**lsm2, U6 snRNA-associated Sm-like protein LSm2 in Danio rerio**

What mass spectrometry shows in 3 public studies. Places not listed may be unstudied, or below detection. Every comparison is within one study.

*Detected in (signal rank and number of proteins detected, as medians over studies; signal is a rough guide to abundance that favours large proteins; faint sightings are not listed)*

* larva | #2000 of 6000 (1 study)
* embryo | #3400 of 7700 (1 study)
* liver | #3500 of 5200 (1 study)